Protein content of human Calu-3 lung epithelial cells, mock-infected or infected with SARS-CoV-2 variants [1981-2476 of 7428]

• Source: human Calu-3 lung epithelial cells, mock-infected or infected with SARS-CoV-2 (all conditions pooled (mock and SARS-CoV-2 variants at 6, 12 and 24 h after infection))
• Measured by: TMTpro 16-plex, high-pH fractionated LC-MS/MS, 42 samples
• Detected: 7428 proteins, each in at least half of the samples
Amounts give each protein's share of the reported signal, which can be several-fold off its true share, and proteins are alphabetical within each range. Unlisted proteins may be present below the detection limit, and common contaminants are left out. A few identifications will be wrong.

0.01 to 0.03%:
gene_name,description
AAK1,AP2-associated protein kinase 1
ABHD10,"Palmitoyl-protein thioesterase ABHD10, mitochondrial"
ABHD16A,Phosphatidylserine lipase ABHD16A
ABR,Active breakpoint cluster region-related protein
ACADS,"Short-chain specific acyl-CoA dehydrogenase, mitochondrial"
ACOT13,Acyl-coenzyme A thioesterase 13
ACOT2,"Acyl-coenzyme A thioesterase 2, mitochondrial"
ACP6,Lysophosphatidic acid phosphatase type 6
ACSM3,"Acyl-coenzyme A synthetase ACSM3, mitochondrial"
ACSS2,"Acetyl-coenzyme A synthetase, cytoplasmic"
ADAM17,Disintegrin and metalloproteinase domain-containing protein 17
ADAP1,Arf-GAP with dual PH domain-containing protein 1
ADPRS,ADP-ribosylhydrolase ARH3
ADRM1,Proteasomal ubiquitin receptor ADRM1
AGK,"Acylglycerol kinase, mitochondrial"
AGPAT3,1-acyl-sn-glycerol-3-phosphate acyltransferase gamma
ALDH3A2,Aldehyde dehydrogenase family 3 member A2
ANAPC7,Anaphase-promoting complex subunit 7
ANXA9,Annexin A9
APPL1,DCC-interacting protein 13-alpha
APPL2,DCC-interacting protein 13-beta
APRT,Adenine phosphoribosyltransferase
ARAF,Serine/threonine-protein kinase A-Raf
ARFGAP2,ADP-ribosylation factor GTPase-activating protein 2
ARFGAP3,ADP-ribosylation factor GTPase-activating protein 3
ARGLU1,Arginine and glutamate-rich protein 1
ARHGEF28,Rho guanine nucleotide exchange factor 28
ARL1,ADP-ribosylation factor-like protein 1
ARL6IP5,PRA1 family protein 3
ARMC10,Armadillo repeat-containing protein 10
ARMT1,Damage-control phosphatase ARMT1
ATAD1,Outer mitochondrial transmembrane helix translocase
ATAD2,ATPase family AAA domain-containing protein 2
ATG3,Ubiquitin-like-conjugating enzyme ATG3
ATP11B,Phospholipid-transporting ATPase IF
ATP1B3,Sodium/potassium-transporting ATPase subunit beta-3
ATXN2,Ataxin-2
BAG3,BAG family molecular chaperone regulator 3
BAG5,BAG family molecular chaperone regulator 5
BICC1,Protein bicaudal C homolog 1
BLMH,Bleomycin hydrolase
BMS1,Ribosome biogenesis protein BMS1 homolog
BTF3L4,Transcription factor BTF3 homolog 4
C3,Complement C3
CARM1,Histone-arginine methyltransferase CARM1
CC2D1B,Coiled-coil and C2 domain-containing protein 1B
CCDC134,Coiled-coil domain-containing protein 134
CCDC25,Coiled-coil domain-containing protein 25
CCN1,CCN family member 1
CCS,Copper chaperone for superoxide dismutase
CD74,HLA class II histocompatibility antigen gamma chain
CDC40,Pre-mRNA-processing factor 17
CDK5,Cyclin-dependent kinase 5
CDK6,Cyclin-dependent kinase 6
CDKN2AIP,CDKN2A-interacting protein
CGAS,Cyclic GMP-AMP synthase
CHCHD3,MICOS complex subunit MIC19
CHD2,Chromodomain-helicase-DNA-binding protein 2
CHD8,Chromodomain-helicase-DNA-binding protein 8
CHDH,"Choline dehydrogenase, mitochondrial"
CHID1,Chitinase domain-containing protein 1
CHLSN,Protein cholesin
CHMP2A,Charged multivesicular body protein 2a
CHTOP,Chromatin target of PRMT1 protein
CIT,Citron Rho-interacting kinase
CLCC1,Chloride channel CLIC-like protein 1
CLPB,Mitochondrial disaggregase
CNNM4,Metal transporter CNNM4
CNOT10,CCR4-NOT transcription complex subunit 10
CNOT9,CCR4-NOT transcription complex subunit 9
COBLL1,Cordon-bleu protein-like 1
COG1,Conserved oligomeric Golgi complex subunit 1
COG2,Conserved oligomeric Golgi complex subunit 2
COG3,Conserved oligomeric Golgi complex subunit 3
COG4,Conserved oligomeric Golgi complex subunit 4
COG7,Conserved oligomeric Golgi complex subunit 7
COL18A1,Collagen alpha-1(XVIII) chain
COPE,Coatomer subunit epsilon
COPS6,COP9 signalosome complex subunit 6
CORO2A,Coronin-2A
CPSF7,Cleavage and polyadenylation specificity factor subunit 7
CPT1A,"Carnitine O-palmitoyltransferase 1, liver isoform"
CRAT,Carnitine O-acetyltransferase
CRK,Adapter molecule crk
CRNKL1,Crooked neck-like protein 1
CSK,Tyrosine-protein kinase CSK
CSRP1,Cysteine and glycine-rich protein 1
CSTB,Cystatin-B
CTPS2,CTP synthase 2
CTSH,Pro-cathepsin H
CUX1,Homeobox protein cut-like 1
CWC22,Pre-mRNA-splicing factor CWC22 homolog
CYB5R1,NADH-cytochrome b5 reductase 1
CYB5R2,NADH-cytochrome b5 reductase 2
CYP24A1,"1,25-dihydroxyvitamin D(3) 24-hydroxylase, mitochondrial"
DAB2IP,Disabled homolog 2-interacting protein
DAG1,Dystroglycan 1
DBR1,Lariat debranching enzyme
DCAF13,DDB1- and CUL4-associated factor 13
DCPS,m7GpppX diphosphatase
DCTN3,Dynactin subunit 3
DDX41,Probable ATP-dependent RNA helicase DDX41
DDX56,Probable ATP-dependent RNA helicase DDX56
DDX60L,Probable ATP-dependent RNA helicase DDX60-like
DENND3,DENN domain-containing protein 3
DHCR7,7-dehydrocholesterol reductase
DIABLO,Diablo IAP-binding mitochondrial protein
DIMT1,Dimethyladenosine transferase
DIP2B,Disco-interacting protein 2 homolog B
DIS3L2,DIS3-like exonuclease 2
DMAP1,DNA methyltransferase 1-associated protein 1
DNAJA3,"DnaJ homolog subfamily A member 3, mitochondrial"
DPY19L1,Protein C-mannosyl-transferase DPY19L1
DSC2,Desmocollin-2
DUS2,tRNA-dihydrouridine(20) synthase [NAD(P)+]-like
DUT,"Deoxyuridine 5'-triphosphate nucleotidohydrolase, mitochondrial"
DYNLRB1,Dynein light chain roadblock-type 1
ECT2,Protein ECT2
EDF1,Endothelial differentiation-related factor 1
EEFSEC,Selenocysteine-specific elongation factor
EGLN1,Egl nine homolog 1
EIF1AX,"Eukaryotic translation initiation factor 1A, X-chromosomal"
EIF2B1,Translation initiation factor eIF2B subunit alpha
EIF2B2,Translation initiation factor eIF2B subunit beta
EIF2B5,Translation initiation factor eIF2B subunit epsilon
EIF3J,Eukaryotic translation initiation factor 3 subunit J
EIF3K,Eukaryotic translation initiation factor 3 subunit K
EIF4G3,Eukaryotic translation initiation factor 4 gamma 3
EIF4H,Eukaryotic translation initiation factor 4H
EIF6,Eukaryotic translation initiation factor 6
ELOC,Elongin-C
EMD,Emerin
ENDOD1,Endonuclease domain-containing 1 protein
ENOPH1,Enolase-phosphatase E1
EPCAM,Epithelial cell adhesion molecule
EPN1,Epsin-1
ERCC6L,DNA excision repair protein ERCC-6-like
ERLEC1,Endoplasmic reticulum lectin 1
EXOC6B,Exocyst complex component 6B
FAM107B,Protein FAM107B
FAM114A2,Protein FAM114A2
FAM91A1,Protein FAM91A1
FAT1,Protocadherin Fat 1
FBXL18,F-box/LRR-repeat protein 18
FCHO2,F-BAR domain only protein 2
FKBP8,Peptidyl-prolyl cis-trans isomerase FKBP8
FN3KRP,Ketosamine-3-kinase
FNDC3A,Fibronectin type-III domain-containing protein 3A
FUS,RNA-binding protein FUS
FYTTD1,UAP56-interacting factor
GALK1,Galactokinase
GALNT1,Polypeptide N-acetylgalactosaminyltransferase 1
GALNT4,Polypeptide N-acetylgalactosaminyltransferase 4
GALNT5,Polypeptide N-acetylgalactosaminyltransferase 5
GALNT7,N-acetylgalactosaminyltransferase 7
GAR1,H/ACA ribonucleoprotein complex subunit 1
GATAD2B,Transcriptional repressor p66-beta
GBA1,Lysosomal acid glucosylceramidase
GBE1,"1,4-alpha-glucan-branching enzyme"
GCC1,GRIP and coiled-coil domain-containing protein 1
GDA,Guanine deaminase
GET3,ATPase GET3
GET4,Golgi to ER traffic protein 4 homolog
GIPC1,PDZ domain-containing protein GIPC1
GLTP,Glycolipid transfer protein
GMPPA,Mannose-1-phosphate guanylyltransferase regulatory subunit alpha
GNL2,Nucleolar GTP-binding protein 2
GNS,N-acetylglucosamine-6-sulfatase
GORASP2,Golgi reassembly-stacking protein 2
GPHN,Gephyrin
GPS1,COP9 signalosome complex subunit 1
GPT2,Alanine aminotransferase 2
GRHL2,Grainyhead-like protein 2 homolog
GSK3A,Glycogen synthase kinase-3 alpha
GTF2B,Transcription initiation factor IIB
GTF2E2,Transcription initiation factor IIE subunit beta
GTF2F1,General transcription factor IIF subunit 1
GTF3C4,General transcription factor 3C polypeptide 4
GTPBP1,GTP-binding protein 1
GULP1,PTB domain-containing engulfment adapter protein 1
GUSB,Beta-glucuronidase
GYG1,Glycogenin-1
H2BC18,Histone H2B type 2-F
HACD3,Very-long-chain (3R)-3-hydroxyacyl-CoA dehydratase 3
HARS2,"Histidine--tRNA ligase, mitochondrial"
HEATR3,HEAT repeat-containing protein 3
HEBP2,Heme-binding protein 2
HECTD1,E3 ubiquitin-protein ligase HECTD1
HID1,Protein HID1
HLA-A,"HLA class I histocompatibility antigen, A alpha chain"
HLA-DRA,"HLA class II histocompatibility antigen, DR alpha chain"
HMGCL,"Hydroxymethylglutaryl-CoA lyase, mitochondrial"
HNMT,Histamine N-methyltransferase
HNRNPH2,Heterogeneous nuclear ribonucleoprotein H2
HNRNPLL,Heterogeneous nuclear ribonucleoprotein L-like
HSPA2,Heat shock-related 70 kDa protein 2
ICA1,Islet cell autoantigen 1
IMPDH1,Inosine-5'-monophosphate dehydrogenase 1
IPO11,Importin-11
IRGQ,Immunity-related GTPase family Q protein
ISG15,Ubiquitin-like protein ISG15
ITCH,E3 ubiquitin-protein ligase Itchy homolog
ITSN2,Intersectin-2
IVD,"Isovaleryl-CoA dehydrogenase, mitochondrial"
JAG1,Protein jagged-1
JPT1,Jupiter microtubule associated homolog 1
KHDRBS3,"KH domain-containing, RNA-binding, signal transduction-associated protein 3"
KIF15,Kinesin-like protein KIF15
KIF2C,Kinesin-like protein KIF2C
KIFBP,KIF-binding protein
KLC4,Kinesin light chain 4
KNOP1,Lysine-rich nucleolar protein 1
KRAS,GTPase KRas
L1CAM,Neural cell adhesion molecule L1
LARP7,La-related protein 7
LCMT1,Leucine carboxyl methyltransferase 1
LEMD2,LEM domain-containing protein 2
LPCAT2,Lysophosphatidylcholine acyltransferase 2
MAIP1,"m-AAA protease-interacting protein 1, mitochondrial"
MAN1B1,"Endoplasmic reticulum mannosyl-oligosaccharide 1,2-alpha-mannosidase"
MAN2B1,Lysosomal alpha-mannosidase
MAP2,Microtubule-associated protein 2
MAP7D1,MAP7 domain-containing protein 1
MAPK13,Mitogen-activated protein kinase 13
MAPK14,Mitogen-activated protein kinase 14
MAVS,Mitochondrial antiviral-signaling protein
MBNL1,Muscleblind-like protein 1
MFN1,Mitofusin-1
MFSD10,Major facilitator superfamily domain-containing protein 10
MICAL1,[F-actin]-monooxygenase MICAL1
MIEN1,Migration and invasion enhancer 1
MLKL,Mixed lineage kinase domain-like protein
MOB1B,MOB kinase activator 1B
MON2,Protein MON2 homolog
MORF4L1,Mortality factor 4-like protein 1
MOV10,Helicase MOV-10
MRPL1,Large ribosomal subunit protein uL1m
MRPL13,Large ribosomal subunit protein uL13m
MRPL15,Large ribosomal subunit protein uL15m
MRPL19,Large ribosomal subunit protein bL19m
MRPL24,Large ribosomal subunit protein uL24m
MRPL3,Large ribosomal subunit protein uL3m
MRPL44,Large ribosomal subunit protein mL44
MRPL46,Large ribosomal subunit protein mL46
MRPL47,Large ribosomal subunit protein uL29m
MRPL58,Large ribosomal subunit protein mL62
MRPL9,Large ribosomal subunit protein bL9m
MRPS15,Small ribosomal subunit protein uS15m
MRPS31,Small ribosomal subunit protein mS31
MRPS35,Small ribosomal subunit protein mS35
MTCL1,Microtubule cross-linking factor 1
MTHFS,5-formyltetrahydrofolate cyclo-ligase
MUC5AC,Mucin-5AC
MYDGF,Myeloid-derived growth factor
MYO9B,Unconventional myosin-IXb
NBAS,NBAS subunit of NRZ tethering complex
NCAPH,Condensin complex subunit 2
NCBP1,Nuclear cap-binding protein subunit 1
NDUFAF4,NADH dehydrogenase [ubiquinone] 1 alpha subcomplex assembly factor 4
NDUFB11,"NADH dehydrogenase [ubiquinone] 1 beta subcomplex subunit 11, mitochondrial"
NDUFV2,"NADH dehydrogenase [ubiquinone] flavoprotein 2, mitochondrial"
NEDD8,Ubiquitin-like protein NEDD8
NEK9,Serine/threonine-protein kinase Nek9
NELFB,Negative elongation factor B
NF1,Neurofibromin
NFKB2,Nuclear factor NF-kappa-B p100 subunit
NIF3L1,NIF3-like protein 1
NIFK,MKI67 FHA domain-interacting nucleolar phosphoprotein
NIPSNAP2,Protein NipSnap homolog 2
NOP14,Nucleolar protein 14
NSD3,Histone-lysine N-methyltransferase NSD3
NT5DC2,5'-nucleotidase domain-containing protein 2
NUCKS1,Nuclear ubiquitous casein and cyclin-dependent kinase substrate 1
NUDT9,"ADP-ribose pyrophosphatase, mitochondrial"
NUMB,Protein numb homolog
NUP85,Nuclear pore complex protein Nup85
OAS2,2'-5'-oligoadenylate synthase 2
OCIAD1,OCIA domain-containing protein 1
OGA,Protein O-GlcNAcase
OGFR,Opioid growth factor receptor
OPTN,Optineurin
OSBPL2,Oxysterol-binding protein-related protein 2
OSBPL9,Oxysterol-binding protein-related protein 9
OTUB1,Ubiquitin thioesterase OTUB1
OXA1L,Mitochondrial inner membrane protein OXA1L
OXCT1,"Succinyl-CoA:3-ketoacid coenzyme A transferase 1, mitochondrial"
PALS1,Protein PALS1
PALS2,Protein PALS2
PAM16,Mitochondrial import inner membrane translocase subunit TIM16
PANK4,4'-phosphopantetheine phosphatase
PARD6B,Partitioning defective 6 homolog beta
PATL1,Protein PAT1 homolog 1
PBDC1,Protein PBDC1
PCDH1,Protocadherin-1
PCNP,PEST proteolytic signal-containing nuclear protein
PCYT1A,Choline-phosphate cytidylyltransferase A
PDCD5,Programmed cell death protein 5
PDCL3,Phosducin-like protein 3
PDIA5,Protein disulfide-isomerase A5
PEA15,Astrocytic phosphoprotein PEA-15
PELO,Protein pelota homolog
PFDN2,Prefoldin subunit 2
PFN2,Profilin-2
PGLS,6-phosphogluconolactonase
PGM2L1,"Glucose 1,6-bisphosphate synthase"
PHAX,Phosphorylated adapter RNA export protein
PHF6,PHD finger protein 6
PHKA2,"Phosphorylase b kinase regulatory subunit alpha, liver isoform"
PHLDB2,Pleckstrin homology-like domain family B member 2
PIK3R1,Phosphatidylinositol 3-kinase regulatory subunit alpha
PIN4,Peptidyl-prolyl cis-trans isomerase NIMA-interacting 4
PIP4K2B,Phosphatidylinositol 5-phosphate 4-kinase type-2 beta
PLA2G4A,Cytosolic phospholipase A2
PLK1,Serine/threonine-protein kinase PLK1
PM20D2,Xaa-Arg dipeptidase
PML,Protein PML
PNPLA6,Patatin-like phospholipase domain-containing protein 6
POLB,DNA polymerase beta
POLR1E,DNA-directed RNA polymerase I subunit RPA49
POLR2E,"DNA-directed RNA polymerases I, II, and III subunit RPABC1"
POP1,Ribonucleases P/MRP protein subunit POP1
PPAT,Amidophosphoribosyltransferase
PPCS,Phosphopantothenate--cysteine ligase
PPIL1,Peptidyl-prolyl cis-trans isomerase-like 1
PPM1A,Protein phosphatase 1A
PPP1R21,Protein phosphatase 1 regulatory subunit 21
PPP6C,Serine/threonine-protein phosphatase 6 catalytic subunit
PPWD1,Peptidylprolyl isomerase domain and WD repeat-containing protein 1
PRDX4,Peroxiredoxin-4
PRKCA,Protein kinase C alpha type
PRKRA,Interferon-inducible double-stranded RNA-dependent protein kinase activator A
PRPS2,Ribose-phosphate pyrophosphokinase 2
PSAP,Prosaposin
PSMB10,Proteasome subunit beta type-10
PSMB5,Proteasome subunit beta type-5
PSMB9,Proteasome subunit beta type-9
PSMD10,26S proteasome non-ATPase regulatory subunit 10
PTGR1,Prostaglandin reductase 1
PTPA,Serine/threonine-protein phosphatase 2A activator
PURA,Transcriptional activator protein Pur-alpha
PURB,Transcriptional regulator protein Pur-beta
PUS1,Pseudouridylate synthase 1 homolog
RAB13,Ras-related protein Rab-13
RAB25,Ras-related protein Rab-25
RAB35,Ras-related protein Rab-35
RAB9A,Ras-related protein Rab-9A
RAD21,Double-strand-break repair protein rad21 homolog
RAD23B,UV excision repair protein RAD23 homolog B
RANBP1,Ran-specific GTPase-activating protein
RAP2B,Ras-related protein Rap-2b
RARS2,"Probable arginine--tRNA ligase, mitochondrial"
RASA2,Ras GTPase-activating protein 2
RBBP5,Retinoblastoma-binding protein 5
RBM15,RNA-binding protein 15
RBM26,RNA-binding protein 26
RBM47,RNA-binding protein 47
RBM8A,RNA-binding protein 8A
RCOR1,REST corepressor 1
RDH11,Retinol dehydrogenase 11
RELCH,RAB11-binding protein RELCH
REXO2,"Oligoribonuclease, mitochondrial"
RFC1,Replication factor C subunit 1
RICTOR,Rapamycin-insensitive companion of mTOR
RNASEL,2-5A-dependent ribonuclease
RP2,Protein XRP2
RPF2,Ribosome production factor 2 homolog
RPIA,Ribose-5-phosphate isomerase
RPL15,Large ribosomal subunit protein eL15
RPL29,Large ribosomal subunit protein eL29
RPL36A,Large ribosomal subunit protein eL42
RPL37A,Large ribosomal subunit protein eL43
RPL38,Large ribosomal subunit protein eL38
RPL7L1,Ribosomal protein uL30-like
RPS21,Small ribosomal subunit protein eS21
RPS25,Small ribosomal subunit protein eS25
RPS26,Small ribosomal subunit protein eS26
RRAS,Ras-related protein R-Ras
RRM2,Ribonucleoside-diphosphate reductase subunit M2
RRP1B,Ribosomal RNA processing protein 1 homolog B
RRS1,Ribosome biogenesis regulatory protein homolog
RTF1,RNA polymerase-associated protein RTF1 homolog
RTKN,Rhotekin
RTN3,Reticulon-3
S100A13,Protein S100-A13
SBNO1,Protein strawberry notch homolog 1
SCAF8,SR-related and CTD-associated factor 8
SCPEP1,Retinoid-inducible serine carboxypeptidase
SCYL1,N-terminal kinase-like protein
SDF2L1,Stromal cell-derived factor 2-like protein 1
SEPHS1,"Selenide, water dikinase 1"
SF3A2,Splicing factor 3A subunit 2
SFSWAP,"Splicing factor, suppressor of white-apricot homolog"
SH2D4A,SH2 domain-containing protein 4A
SH3GLB1,Endophilin-B1
SH3GLB2,Endophilin-B2
SKP1,S-phase kinase-associated protein 1
SLC16A3,Monocarboxylate transporter 4
SLC27A4,Long-chain fatty acid transport protein 4
SLC4A1AP,Kanadaptin
SLIRP,"SRA stem-loop-interacting RNA-binding protein, mitochondrial"
SMAP,Small acidic protein
SMARCA1,SWI/SNF-related matrix-associated actin-dependent regulator of chromatin subfamily A member 1
SMARCD2,SWI/SNF-related matrix-associated actin-dependent regulator of chromatin subfamily D member 2
SMPD4,Sphingomyelin phosphodiesterase 4
SNCA,Alpha-synuclein
SNRNP40,U5 small nuclear ribonucleoprotein 40 kDa protein
SNRPA1,U2 small nuclear ribonucleoprotein A'
SNRPD3,Small nuclear ribonucleoprotein Sm D3
SNRPF,Small nuclear ribonucleoprotein F
SNX12,Sorting nexin-12
SNX9,Sorting nexin-9
SORD,Sorbitol dehydrogenase
SOX9,Transcription factor SOX-9
SPCS2,Signal peptidase complex subunit 2
SPECC1L,Cytospin-A
SPR,Sepiapterin reductase
SQLE,Squalene monooxygenase
SRCAP,Helicase SRCAP
SRFBP1,Serum response factor-binding protein 1
SRSF10,Serine/arginine-rich splicing factor 10
SRSF3,Serine/arginine-rich splicing factor 3
SRSF5,Serine/arginine-rich splicing factor 5
SSH3,Protein phosphatase Slingshot homolog 3
STAM,Signal transducing adapter molecule 1
STAM2,Signal transducing adapter molecule 2
STAMBP,STAM-binding protein
STK4,Serine/threonine-protein kinase 4
STRBP,Spermatid perinuclear RNA-binding protein
STUB1,E3 ubiquitin-protein ligase CHIP
STX5,Syntaxin-5
STX7,Syntaxin-7
SUGP2,SURP and G-patch domain-containing protein 2
SUPV3L1,"ATP-dependent RNA helicase SUPV3L1, mitochondrial"
TARS2,"Threonine--tRNA ligase, mitochondrial"
TAX1BP1,Tax1-binding protein 1
TBCB,Tubulin-folding cofactor B
TBCD,Tubulin-specific chaperone D
TCF20,Transcription factor 20
TDRD7,Tudor domain-containing protein 7
TELO2,Telomere length regulation protein TEL2 homolog
TEX10,Testis-expressed protein 10
TFIP11,Tuftelin-interacting protein 11
THADA,tRNA (32-2'-O)-methyltransferase regulator THADA
THEM6,Protein THEM6
THOC1,THO complex subunit 1
TIAL1,Nucleolysin TIAR
TM9SF2,Transmembrane 9 superfamily member 2
TM9SF4,Transmembrane 9 superfamily member 4
TMED7,Transmembrane emp24 domain-containing protein 7
TMT1B,Thiol S-methyltransferase TMT1B
TMX1,Thioredoxin-related transmembrane protein 1
TPD52,Tumor protein D52
TPM3,Tropomyosin alpha-3 chain
TRA2B,Transformer-2 protein homolog beta
TRAM1,Translocating chain-associated membrane protein 1
TRIM33,E3 ubiquitin-protein ligase TRIM33
TRIP13,Pachytene checkpoint protein 2 homolog
TRMT1L,tRNA (guanine(27)-N(2))-dimethyltransferase
TRMT6,tRNA (adenine(58)-N(1))-methyltransferase non-catalytic subunit TRM6
TRNT1,"CCA tRNA nucleotidyltransferase 1, mitochondrial"
TSFM,"Elongation factor Ts, mitochondrial"
TSR1,Pre-rRNA-processing protein TSR1 homolog
TUBB3,Tubulin beta-3 chain
TUFT1,Tuftelin
TXNDC17,Thioredoxin domain-containing protein 17
UBE2O,(E3-independent) E2 ubiquitin-conjugating enzyme
UBLCP1,Ubiquitin-like domain-containing CTD phosphatase 1
UBR2,E3 ubiquitin-protein ligase UBR2
UBXN7,UBX domain-containing protein 7
UNC13D,Protein unc-13 homolog D
UQCRB,Cytochrome b-c1 complex subunit 7
UQCRFS1,"Cytochrome b-c1 complex subunit Rieske, mitochondrial"
UTP11,Probable U3 small nucleolar RNA-associated protein 11
VAV2,Guanine nucleotide exchange factor VAV2
VPS28,Vacuolar protein sorting-associated protein 28 homolog
VPS33B,Vacuolar protein sorting-associated protein 33B
VPS36,Vacuolar protein-sorting-associated protein 36
VPS45,Vacuolar protein sorting-associated protein 45
VPS51,Vacuolar protein sorting-associated protein 51 homolog
VPS53,Vacuolar protein sorting-associated protein 53 homolog
WAPL,Wings apart-like protein homolog
WASHC2A,WASH complex subunit 2A
WDR26,WD repeat-containing protein 26
WDR46,WD repeat-containing protein 46
WDR5,WD repeat-containing protein 5
WNK1,Serine/threonine-protein kinase WNK1
XRCC1,DNA repair protein XRCC1
YAP1,Transcriptional coactivator YAP1
YARS2,"Tyrosine--tRNA ligase, mitochondrial"
YES1,Tyrosine-protein kinase Yes
YTHDC2,3'-5' RNA helicase YTHDC2
ZC3H14,Zinc finger CCCH domain-containing protein 14
ZC3H4,Zinc finger CCCH domain-containing protein 4
ZC3H7A,Zinc finger CCCH domain-containing protein 7A
ZMYM4,Zinc finger MYM-type protein 4
ZPR1,Zinc finger protein ZPR1